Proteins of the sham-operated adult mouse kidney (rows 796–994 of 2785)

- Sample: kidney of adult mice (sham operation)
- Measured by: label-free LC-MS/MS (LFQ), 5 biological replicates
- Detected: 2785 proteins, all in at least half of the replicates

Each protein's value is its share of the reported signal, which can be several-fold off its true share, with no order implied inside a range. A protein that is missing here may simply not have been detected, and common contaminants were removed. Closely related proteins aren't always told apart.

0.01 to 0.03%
Acyl-coenzyme A thioesterase 2, mitochondrial (Acot2); Peroxisomal succinyl-coenzyme A thioesterase (Acot4); Acyl-coenzyme A thioesterase 8 (Acot8); Lysophosphatidic acid phosphatase type 6 (Acp6); Malonate--CoA ligase ACSF3, mitochondrial (Acsf3); Acetyl-coenzyme A synthetase, cytoplasmic (Acss2); Agrin (Agrn); S-adenosylhomocysteine hydrolase-like protein 1 (Ahcyl1); Aldo-keto reductase family 1 member B7 (Akr1b7); Aminomethyltransferase, mitochondrial (Amt); Ankyrin-3 (Ank3); Annexin A4 (Anxa4); AP-1 complex subunit gamma-1 (Ap1g1); AP-2 complex subunit beta (Ap2b1); Apolipoprotein A-II (Apoa2); Apolipoprotein E (Apoe); MICOS complex subunit Mic26 (Apoo).
MICOS complex subunit Mic27 (Apool); Coatomer subunit delta (Arcn1); ADP-ribosylation factor-like protein 6-interacting protein 1 (Arl6ip1); Arylsulfatase B (Arsb); V-type proton ATPase subunit d 1 (Atp6v0d1); Biliverdin reductase A (Blvra); Complement component 1 Q subcomponent-binding protein, mitochondrial (C1qbp); Carbonic anhydrase 12 (Ca12); F-actin-capping protein subunit alpha-2 (Capza2); Carbonyl reductase [NADPH] 1 (Cbr1); 3-oxoacyl-[acyl-carrier-protein] reductase (Cbr4); Carboxylesterase 1C (Ces1c); Creatine kinase U-type, mitochondrial (Ckmt1); Collagen alpha-1(XVIII) chain (Col18a1); Collagen alpha-2(I) chain (Col1a2); Catechol O-methyltransferase (Comt); Coatomer subunit gamma-1 (Copg1).
Coronin-1B (Coro1b); Coronin-1C (Coro1c); Ceruloplasmin (Cp); Rootletin (Crocc); Catenin beta-1 (Ctnnb1); Catenin delta-1 (Ctnnd1); Lysosomal protective protein (Ctsa); Pro-cathepsin H (Ctsh); Cathepsin Z (Ctsz); Lanosterol 14-alpha demethylase (Cyp51a1); Cytochrome P450 7B1 (Cyp7b1); Acyl-CoA-binding protein (Dbi); ATP-dependent RNA helicase DDX1 (Ddx1); Dystonin (Dst); Elongation factor 1-beta (Eef1b); EH domain-containing protein 4 (Ehd4); Eukaryotic translation initiation factor 2 subunit 1 (Eif2s1).
Eukaryotic translation initiation factor 2 subunit 3, X-linked (Eif2s3x); Eukaryotic translation initiation factor 3 subunit A (Eif3a); Eukaryotic translation initiation factor 3 subunit B (Eif3b); Eukaryotic initiation factor 4A-II (Eif4a2); Endoplasmic reticulum resident protein 44 (Erp44); Glucose-6-phosphatase catalytic subunit 1 (G6pc1); Galactose mutarotase (Galm); Vitamin D-binding protein (Gc); 2-amino-3-ketobutyrate coenzyme A ligase, mitochondrial (Gcat); Glycerate kinase (Glyctk); Guanine nucleotide-binding protein subunit alpha-11 (Gna11); Glucosamine-6-phosphate deaminase 1 (Gnpda1); Golgin B1 (Golgb1); GrpE protein homolog 1, mitochondrial (Grpel1); Glutathione S-transferase Mu 5 (Gstm5); Histone H1.5 (H1-5); H-2 class I histocompatibility antigen, D-B alpha chain (H2-D1).
Vigilin (Hdlbp); Beta-hexosaminidase subunit beta (Hexb); Heterogeneous nuclear ribonucleoprotein A/B (Hnrnpab); Heterogeneous nuclear ribonucleoprotein F (Hnrnpf); Heterogeneous nuclear ribonucleoprotein U-like protein 2 (Hnrnpul2); Haptoglobin (Hp); (3R)-3-hydroxyacyl-CoA dehydrogenase (Hsd17b8); Heat shock 70 kDa protein 1A (Hspa1a/Hspa1b); Immunoglobulin heavy constant gamma 2B (Ighg2b); Ig gamma-2A chain C region secreted form (Ighg2c); Scaffold protein ILK (Ilk); Integrin alpha-1 (Itga1); Kinesin-1 heavy chain (Kif5b); Kininogen-1 (Kng1); Importin subunit beta-1 (Kpnb1); Serine beta-lactamase-like protein LACTB, mitochondrial (Lactb); Vesicular integral-membrane protein VIP36 (Lman2).
Lysozyme C-2 (Lyz2); S-adenosylmethionine synthase isoform type-2 (Mat2a); Enoyl-[acyl-carrier-protein] reductase, mitochondrial (Mecr); 55 kDa erythrocyte membrane protein (Mpp1); Mpv17-like protein (Mpv17l); Large ribosomal subunit protein bL12m (Mrpl12); Metaxin-1 (Mtx1); Nascent polypeptide-associated complex subunit alpha (Naca); Nicotinamide phosphoribosyltransferase (Nampt); N-acetyltransferase 8 (Nat8); ATP-dependent (S)-NAD(P)H-hydrate dehydratase (Naxd); F-box only protein 50 (Nccrp1); NADH dehydrogenase [ubiquinone] 1 beta subcomplex subunit 1 (Ndufb1); NADH dehydrogenase [ubiquinone] 1 beta subcomplex subunit 11, mitochondrial (Ndufb11); NADH dehydrogenase [ubiquinone] 1 beta subcomplex subunit 3 (Ndufb3); NADH:ubiquinone oxidoreductase core subunit V3 (Ndufv3); Nucleobindin-1 (Nucb1).
Ornithine aminotransferase, mitochondrial (Oat); Protein kinase C and casein kinase substrate in neurons protein 2 (Pacsin2); Bifunctional phosphoribosylaminoimidazole carboxylase/phosphoribosylaminoimidazole succinocarboxamide synthetase (Paics); Pterin-4-alpha-carbinolamine dehydratase 2 (Pcbd2); Pyruvate dehydrogenase protein X component, mitochondrial (Pdhx); PDZK1-interacting protein 1 (Pdzk1ip1); Xaa-Pro dipeptidase (Pepd); Phosphatidylinositol-binding clathrin assembly protein (Picalm); Plasminogen (Plg); Pyridoxal phosphate homeostasis protein (Plpbp); Mitochondrial-processing peptidase subunit alpha (Pmpca); Glucosidase 2 subunit beta (Prkcsh); Peroxiredoxin-like 2A (Prxl2a); Proteasome subunit alpha type-4 (Psma4); Proteasome subunit alpha type-5 (Psma5); Proteasome subunit alpha type-6 (Psma6); Proteasome subunit alpha type-7 (Psma7).
Proteasome subunit beta type-1 (Psmb1); Proteasome subunit beta type-4 (Psmb4); Proteasome subunit beta type-6 (Psmb6); 26S proteasome regulatory subunit 4 (Psmc1); 26S proteasome regulatory subunit 7 (Psmc2); 26S proteasome regulatory subunit 8 (Psmc5); 26S proteasome non-ATPase regulatory subunit 1 (Psmd1); 26S proteasome non-ATPase regulatory subunit 13 (Psmd13); Peroxisomal membrane protein 4 (Pxmp4); Ras-related protein Rab-10 (Rab10); Ras-related protein Rab-1B (Rab1b); Ras-related protein Rab-2A (Rab2a); Histone-binding protein RBBP4 (Rbbp4); Receptor expression-enhancing protein 5 (Reep5); Renin-1 (Ren1); Large ribosomal subunit protein eL36 (Rpl36); Large ribosomal subunit protein eL42 (Rpl36a).
Large ribosomal subunit protein eL38 (Rpl38); Small ribosomal subunit protein uS14 (Rps29); Reticulon-1 (Rtn1); Protein S100-A9 (S100a9); Protein S100-G (S100g); Small COPII coat GTPase SAR1B (Sar1b); Protein transport protein Sec61 subunit alpha isoform 1 (Sec61a1/Sec61a2); SERPINE1 mRNA-binding protein 1 (Serbp1); Serpin H1 (Serpinh1); Solute carrier family 22 member 2 (Slc22a2); Mitochondrial carnitine/acylcarnitine carrier protein (Slc25a20); Mitochondrial coenzyme A transporter SLC25A42 (Slc25a42); Multidrug and toxin extrusion protein 1 (Slc47a1); Sorting nexin-3 (Snx3); Sorcin (Sri); Serine/arginine-rich splicing factor 1 (Srsf1); Translocon-associated protein subunit delta (Ssr4).
Hsc70-interacting protein (St13); Sulfotransferase 1C2 (Sult1c2); Synaptophysin like 1 (Sypl1); Transgelin (Tagln); Transmembrane emp24 domain-containing protein 10 (Tmed10); Transmembrane emp24 domain-containing protein 7 (Tmed7); Cell cycle control protein 50A (Tmem30a); Tensin-1 (Tns1); Mitochondrial import receptor subunit TOM70 (Tomm70); Thiamine pyrophosphokinase 1 (Tpk1); Tropomyosin 3, related sequence 7 (Tpm3-rs7); Tripeptidyl-peptidase 1 (Tpp1); E3 ubiquitin-protein ligase TRIP12 (Trip12); Multifunctional methyltransferase subunit TRM112-like protein (Trmt112); Tubulin alpha-1C chain (Tuba1c); Twinfilin-1 (Twf1); Thioredoxin reductase 1, cytoplasmic (Txnrd1).
Ubiquitin-conjugating enzyme E2 variant 1 (Ube2v1/Ube2v2); UDP-glucose 6-dehydrogenase (Ugdh); General vesicular transport factor p115 (Uso1); Ubiquitin carboxyl-terminal hydrolase 5 (Usp5); Vesicle-associated membrane protein-associated protein A (Vapa); Villin-like protein (Vill); Vacuolar protein sorting-associated protein 29 (Vps29); WASH complex subunit 4 (Washc4); Y-box-binding protein 1 (Ybx1/Ybx2).

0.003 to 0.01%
Beta-2-glycoprotein 1 (Apoh); ADP-ribosylation factor 4 (Arf4); Actin-related protein 2/3 complex subunit 3 (Arpc3); 2-oxoisovalerate dehydrogenase subunit beta, mitochondrial (Bckdhb); CDGSH iron-sulfur domain-containing protein 3, mitochondrial (Cisd3); Collectrin (Cltrn); Dynamin-2 (Dnm2); Phenylalanine--tRNA ligase beta subunit (Farsb).
Histone H1.3 (H1-3); Heterogeneous nuclear ribonucleoprotein A1 (Hnrnpa1); LIM and SH3 domain protein 1 (Lasp1); Legumain (Lgmn); Lipopolysaccharide-responsive and beige-like anchor protein (Lrba); Myosin-11 (Myh11); NADH dehydrogenase [ubiquinone] 1 alpha subcomplex subunit 3 (Ndufa3); Protein transport protein Sec23A (Sec23a).
Cyclic GMP-AMP phosphodiesterase SMPDL3A (Smpdl3a); Sorting nexin-2 (Snx2); Tubulin beta-5 chain (Tubb5); Beta-ureidopropionase (Upb1).